Homo sapiens TRIOBP (TRIO and F-actin-binding protein) (entries 1 to 221 of 664)

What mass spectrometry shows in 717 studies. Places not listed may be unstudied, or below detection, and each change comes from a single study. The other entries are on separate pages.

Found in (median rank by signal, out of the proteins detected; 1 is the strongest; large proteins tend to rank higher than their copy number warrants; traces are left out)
  osteoblasts  rank 380 of 7100 (1 study)
  mesangial cells  rank 430 of 6800 (1 study)
  HCA2 fibroblasts  rank 260 of 2000 (1 study)
  bone marrow-derived mesenchymal stromal cells  rank 170 of 650 (1 study)
  cardiac organoids  rank 520 of 5200 (2 studies, 360 to 680)
  renal proximal tubular epithelial cells  rank 700 of 7500 (1 study)
  ARPE-19 cells  rank 660 of 6600 (2 studies, 640 to 690)
  renal proximal tubular epithelial cells (Homo sapiens with BK polyomavirus)  rank 740 of 7500 (1 study)
  HFFF-TERT fibroblasts  rank 710 of 6900 (2 studies, 710 to 720)
  hTERT RPE-1 cells  rank 750 of 7100 (3 studies, 590 to 1800)
  aortic smooth muscle cells  rank 660 of 5300 (1 study)
  HFFF-TERT fibroblasts (Homo sapiens with Vaccinia virus)  rank 770 of 6900 (2 studies, 730 to 810)
  TIG-3 cells  rank 760 of 6700 (1 study)
  pericytes (Homo sapiens with Severe acute respiratory syndrome coronavirus 2)  rank 790 of 6500 (1 study)
  BJ-5ta cells  rank 800 of 6400 (1 study)
  pericytes (Homo sapiens with Human immunodeficiency virus 1 with Severe acute respiratory syndrome coronavirus 2)  rank 810 of 6500 (1 study)
  fibroblasts (Homo sapiens with Murine respirovirus)  rank 870 of 7300 (1 study)
  synovial membrane  rank 880 of 7000 (1 study)
  HFFF-TERT fibroblasts (Homo sapiens with human cytomegalovirus)  rank 820 of 5800 (1 study)
  kidney tubular epithelial cells  rank 1100 of 9200 (1 study)
  cancer-associated fibroblasts  rank 940 of 6700 (2 studies, 790 to 1100)
  pericytes  rank 940 of 6500 (1 study)
  endothelial cells  rank 770 of 4300 (1 study)
  hepatic stellate cells  rank 950 of 6400 (1 study)
  brain microvascular endothelial cells  rank 830 of 4900 (5 studies, 650 to 1000)
  urothelial cells (Homo sapiens with BK polyomavirus)  rank 1000 of 7500 (1 study)
  soleus muscle  rank 930 of 5800 (1 study)
  synovial fibroblasts  rank 780 of 4100 (2 studies, 690 to 880)
  urothelial cells  rank 1100 of 7500 (1 study)
  embryoid bodies  rank 1100 of 7200 (1 study)
  MRC-5 cells (Homo sapiens with Simian adenovirus Y25 with Severe acute respiratory syndrome coronavirus 2)  rank 1000 of 5900 (1 study)
  SK-MEL-28 cells  rank 1400 of 11000 (1 study)
  coronary artery smooth muscle cells  rank 800 of 3600 (2 studies, 780 to 810)
  LX-2 cells  rank 1100 of 7300 (2 studies, 620 to 1700)
  testicular peritubular cells  rank 680 of 2600 (2 studies, 620 to 730)
  HFFF-TERT fibroblasts (Homo sapiens with Human betaherpesvirus 5)  rank 1100 of 7000 (2 studies, 1100 to 1200)
  HFFF2 cells  rank 1100 of 6700 (1 study)
  mesenchymal stem cells  rank 960 of 4800 (4 studies, 320 to 1700)
  hCMEC/D3 cells  rank 1000 of 5500 (2 studies, 760 to 1300)
  glomeruli  rank 880 of 3800 (2 studies, 700 to 1100)
  bone marrow mesenchymal stem cells  rank 910 of 4000 (3 studies, 710 to 1200)
  liver sinusoidal endothelial cells  rank 1200 of 6800 (1 study)
  dermal lymphatic endothelial cells  rank 1000 of 4600 (1 study)
  glomerulus  rank 640 of 1900 (3 studies, 500 to 1100)
  MRC-5 cells  rank 900 of 3500 (3 studies, 840 to 1100)
  Hs 578T cells  rank 1100 of 5600 (2 studies)
  internal thoracic artery endothelial cells  rank 860 of 3000 (1 study)
  LN-229 cells  rank 520 of 1100 (1 study)
  colon submucosa/wall  rank 880 of 3000 (1 study)
  dental pulp stem cells  rank 1100 of 4400 (1 study)
  meibomian gland carcinoma cells  rank 1000 of 3800 (1 study)
  EA.hy926 cells  rank 1500 of 7900 (2 studies, 1400 to 1500)
  HFF-1 cells (Homo sapiens with Human betaherpesvirus 5)  rank 1200 of 5100 (1 study)
  olfactory neuroepithelial cells  rank 940 of 2900 (1 study)
  WI-38 cells  rank 870 of 2500 (1 study)
  dermal fibroblasts  rank 1300 of 5300 (10 studies, middle half 1000 to 1400)
  valve interstitial cells  rank 1500 of 7600 (1 study)
  bone marrow mesenchymal stromal cells  rank 1200 of 4800 (2 studies, 1100 to 1300)
  Tig120 fibroblasts  rank 1000 of 3500 (1 study)
  heart left ventricle  rank 1300 of 5300 (2 studies, 1100 to 1500)
  HFF-1 cells (Homo sapiens with Monkeypox virus)  rank 980 of 3000 (1 study)
  OVCAR-8 cells  rank 1500 of 6600 (1 study)
  tumor  rank 1400 of 6200 (1 study)
  RPE1 cells  rank 1100 of 3800 (4 studies, 680 to 2000)
  iPSC-derived cardiac cells  rank 1500 of 6800 (1 study)
  pleura  rank 1300 of 5500 (1 study)
  1BR3-hTERT cells  rank 1600 of 7400 (1 study)
  U-87 MG cells  rank 1600 of 7900 (2 studies, 860 to 2400)
  lung microvascular endothelial cells  rank 1200 of 4600 (1 study)
  fibroblasts (Homo sapiens with human cytomegalovirus)  rank 1500 of 6600 (1 study)
  skeletal muscle myotubes  rank 1100 of 3400 (2 studies, 720 to 1400)
  iPSC-derived retinal pigment epithelium  rank 1600 of 7600 (1 study)
  BT-20 cells  rank 1700 of 8100 (1 study)
  fibroblasts (Homo sapiens with Human betaherpesvirus 5)  rank 1600 of 6900 (1 study)
  BJ fibroblasts  rank 930 of 2500 (1 study)
  placental villi (Homo sapiens with Zika virus)  rank 1100 of 3200 (1 study)
  skeletal muscle  rank 1300 of 4900 (2 studies, 400 to 2300)
  gingival fibroblasts (Homo sapiens with Human alphaherpesvirus 1)  rank 1400 of 5200 (1 study)
  fibroblasts  rank 1600 of 6800 (5 studies, 750 to 3000)
  HFF-1 cells  rank 1300 of 4700 (4 studies, 940 to 1800)
  MD55A3 cells  rank 1700 of 7700 (1 study)
  retinal pigment epithelium  rank 1600 of 7100 (1 study)
  LS180 cells  rank 2100 of 11000 (1 study)
  left atrial appendage  rank 930 of 2200 (1 study)
  right atrium  rank 1400 of 5200 (2 studies, 1100 to 1800)
  BT-549 cells  rank 1700 of 7000 (3 studies, 1400 to 2000)
  aortic endothelial cells  rank 1600 of 6100 (2 studies, 1200 to 2000)
  LGG275 astrocytoma cells  rank 1500 of 5300 (1 study)
  NCI-H1568 cells  rank 1700 of 7200 (1 study)
  astrocytes (Homo sapiens with Severe acute respiratory syndrome coronavirus 2)  rank 1500 of 5600 (1 study)
  KGN cells  rank 1300 of 4100 (3 studies, 970 to 1900)
  luminal progenitor cells  rank 1600 of 5800 (1 study)
  endothelial colony forming cells  rank 1900 of 8300 (1 study)
  lung endothelial cells  rank 1900 of 8500 (1 study)
  SGBS preadipocytes  rank 1100 of 2600 (1 study)
  placental villi  rank 1200 of 3200 (1 study)
  MDA-MB-468 cells  rank 2000 of 8800 (2 studies, 1900 to 2000)
  cardiac endothelial cells  rank 1900 of 8400 (1 study)
  liver endothelial cells  rank 1900 of 8400 (1 study)
  astrocytes (Homo sapiens with Human immunodeficiency virus 1 with Severe acute respiratory syndrome coronavirus 2)  rank 1600 of 5600 (1 study)
  kidney tubules  rank 1500 of 5000 (1 study)
  451Lu cells  rank 1300 of 4000 (1 study)
  Calu-3 cells (Homo sapiens with Severe acute respiratory syndrome coronavirus 2)  rank 1800 of 7400 (3 studies, 1700 to 2700)
  blood outgrowth endothelial cells  rank 1900 of 8300 (1 study)
  kidney endothelial cells  rank 2000 of 8500 (1 study)
  colorectal adenoma  rank 1500 of 5200 (2 studies, 750 to 2300)
  HUVEC  rank 1700 of 6300 (6 studies, 920 to 2100)
  low-grade serous ovarian carcinoma cell lines  rank 1600 of 5500 (1 study)
  choroid plexus organoids  rank 1700 of 6300 (1 study)
  cholangiocytes  rank 1900 of 7500 (1 study)
  myoblasts  rank 1300 of 3400 (1 study)
  myoblasts (Homo sapiens with Zika virus)  rank 1300 of 3300 (1 study)
  skin fibroblasts  rank 1400 of 3900 (8 studies, middle half 930 to 1600)
  HaCaT cells (Homo sapiens with Human alphaherpesvirus 1)  rank 1700 of 5800 (1 study)
  iPSC-derived cardiomyocytes  rank 1700 of 6000 (7 studies, 1000 to 3900)
  esophagus  rank 1700 of 5800 (3 studies, 1400 to 2100)
  midbrain organoids  rank 1800 of 6300 (1 study)
  nasal mucosa  rank 1400 of 4000 (1 study)
  foreskin fibroblasts  rank 1200 of 3000 (3 studies, 360 to 1300)
  A-498 cells  rank 1600 of 5300 (2 studies, 1100 to 2200)
  AC16 cells (Homo sapiens with Severe acute respiratory syndrome coronavirus 2)  rank 1500 of 4400 (1 study)
  brain endothelial cells  rank 2100 of 8500 (1 study)
  ovarian carcinoma  rank 1500 of 4400 (1 study)
  SKOV3-IP1 cells  rank 1800 of 6300 (1 study)
  1321N1 cells  rank 2400 of 11000 (1 study)
  kidney cortex  rank 1600 of 4600 (2 studies, 1400 to 1700)
  left atrium  rank 1700 of 5300 (1 study)
  pancreatic tumor  rank 2100 of 8200 (2 studies)
  bone marrow stromal stem cells  rank 1400 of 3700 (1 study)
  trophectoderm stem cells  rank 1300 of 3000 (1 study)
  embryonic stem cells  rank 2200 of 9000 (3 studies, 1800 to 3100)
  pancreatic cancer cell lines  rank 1400 of 3500 (1 study)
  DKFZ-BT66 cells  rank 1800 of 5700 (1 study)
  SNU-423 cells  rank 1900 of 6600 (1 study)
  iPSC-derived cardioids  rank 1600 of 4600 (1 study)
  HFE145 cells  rank 1200 of 2400 (1 study)
  astrocytes  rank 1500 of 4000 (3 studies, 1400 to 1600)
  exocrine pancreas parenchyma  rank 1900 of 5900 (1 study)
  lentoid bodies  rank 2300 of 8700 (1 study)
  interventricular septum  rank 1800 of 5400 (1 study)
  liver spheroids  rank 1900 of 5900 (1 study)
  osteosarcoma cells  rank 2100 of 7100 (1 study)
  spleen  rank 1400 of 3200 (1 study)
  BT40 cells  rank 1700 of 4600 (1 study)
  Caki-2 cells  rank 1400 of 3300 (1 study)
  pancreatic stroma  rank 1800 of 5300 (1 study)
  iris  rank 1300 of 2800 (1 study)
  induced neurons  rank 2200 of 7800 (2 studies, 2200 to 2300)
  HPAC cells  rank 2000 of 6100 (1 study)
  iPSC-derived neural cells  rank 2300 of 8300 (1 study)
  coronary artery endothelial cells  rank 1600 of 3900 (4 studies, 550 to 2200)
  head and neck squamous cell carcinoma tumor  rank 2500 of 9200 (1 study)
  EBC-1 cells  rank 1800 of 5000 (2 studies, 1500 to 2200)
  giant cell tumor of bone cells  rank 2200 of 7000 (1 study)
  keratinocytes  rank 1700 of 4000 (2 studies, 1300 to 2000)
  cardiac fibroblasts  rank 1500 of 3200 (2 studies, 1400 to 1600)
  kidney tubulointerstitium  rank 2200 of 6800 (1 study)
  Hep3B2.1-7 cells  rank 2200 of 6600 (1 study)
  lung tumor  rank 2000 of 5700 (4 studies, 200 to 3200)
  umbilical vein endothelial cells  rank 2000 of 5900 (3 studies, 1400 to 3100)
  Calu-3 cells  rank 2300 of 7400 (2 studies, 1900 to 2700)
  HUVEC-CS cells  rank 2100 of 5900 (1 study)
  KM12 cells  rank 2200 of 6700 (1 study)
  HFFF2 cells (Homo sapiens with Human betaherpesvirus 5)  rank 2200 of 6800 (1 study)
  92-1 cells  rank 1500 of 2900 (1 study)
  hTERT-BJ-5ta fibroblasts  rank 1300 of 2300 (1 study)
  iPSC-derived endothelial cells  rank 2200 of 6700 (1 study)
  colon goblet cells  rank 2200 of 6800 (1 study)
  pancreatic neuroendocrine neoplasm  rank 2300 of 7000 (1 study)
  brown adipocytes  rank 1500 of 3100 (1 study)
  SCC13 cells  rank 1800 of 4400 (1 study)
  cytotrophoblast progenitor cells  rank 1500 of 2900 (1 study)
  A549 cells (Homo sapiens with Severe acute respiratory syndrome coronavirus 2)  rank 1900 of 4500 (3 studies, 1600 to 2900)
  melanoma  rank 2400 of 7300 (3 studies, 1900 to 3200)
  SK-OV-3 cells  rank 1800 of 4400 (4 studies, 990 to 2100)
  left ventricle myocardium  rank 1500 of 2800 (1 study)
  GP2d cells  rank 2300 of 6700 (1 study)
  HT-1080 cells  rank 2600 of 8500 (2 studies, 2000 to 3200)
  LM2 cells  rank 2400 of 7400 (1 study)
  JHOC-5 cells  rank 2300 of 6900 (2 studies, 1900 to 2800)
  RPTEC/TERT1 cells  rank 1600 of 3300 (2 studies, 1600 to 1700)
  skeletal muscle fibers  rank 1600 of 3200 (1 study)
  HCT116 cells  rank 2200 of 6000 (23 studies, middle half 1900 to 2600)
  infrarenal aorta  rank 1400 of 2300 (1 study)
  exocrine pancreas  rank 2200 of 5800 (2 studies, 800 to 3600)
  lung  rank 1700 of 3400 (9 studies, middle half 1500 to 2100)
  WM239A cells  rank 2400 of 7200 (1 study)
  placenta barrier model  rank 2400 of 7000 (1 study)
  iPSC-derived astrocytes (Homo sapiens with JC polyomavirus)  rank 2500 of 7600 (1 study)
  dermal microvascular endothelial cells  rank 2400 of 6700 (2 studies, 1900 to 2900)
  craniopharyngioma  rank 2100 of 5300 (1 study)
  metastatic pancreatic ductal adenocarcinoma tumor  rank 2500 of 7000 (1 study)
  transplanted colon organoids  rank 2000 of 4700 (1 study)
  A549 cells (Homo sapiens with Influenza A virus)  rank 2700 of 8600 (3 studies, 2700 to 4000)
  podocytes  rank 1600 of 2900 (1 study)
  AC16 cells  rank 2400 of 6500 (2 studies, 2100 to 2700)
  tumor pericytes  rank 2200 of 5600 (1 study)
  colon  rank 2000 of 4400 (5 studies, 840 to 2300)
  T47D cells  rank 2300 of 5800 (2 studies, 1900 to 2700)
  HLE-B3 cells  rank 2000 of 4600 (1 study)
  HaCaT cells  rank 2800 of 8400 (3 studies, 1800 to 4000)
  blood platelets  rank 1900 of 4100 (1 study)
  T24 cells  rank 2000 of 4400 (4 studies, 1400 to 2100)
  AsPC-1 cells  rank 2200 of 5300 (2 studies, 2000 to 2400)
  RMG-1 cells  rank 1500 of 2500 (1 study)
  MO3.13 cells  rank 1400 of 2000 (1 study)
  olfactory mucosa  rank 1800 of 3300 (1 study)
  pancreas  rank 2400 of 6200 (3 studies, 2000 to 4100)
  SNU-C5 cells (Homo sapiens with Escherichia coli)  rank 2900 of 9100 (1 study)
  bronchial epithelial cells (Homo sapiens with Severe acute respiratory syndrome coronavirus 2)  rank 2300 of 5400 (1 study)
  platelets  rank 1800 of 3500 (3 studies, 1000 to 2000)
  cerebral organoids  rank 2500 of 6500 (6 studies, 1800 to 3700)
  SU.86.86 cells  rank 2800 of 7900 (1 study)
  bronchial epithelial cells (Homo sapiens with Severe acute respiratory syndrome-related coronavirus)  rank 2300 of 5400 (1 study)
  adrenal gland  rank 2600 of 6900 (2 studies, 2500 to 2700)
  PNT1A cells  rank 2300 of 5300 (1 study)
  left ventricle  rank 2400 of 5600 (4 studies, 2100 to 2600)
  adipose-derived stem cells  rank 1700 of 3100 (1 study)
  testis  rank 2400 of 5700 (1 study)
  proximal tubular epithelial cells  rank 2500 of 6400 (1 study)
  RCC4 cells  rank 2500 of 6300 (1 study)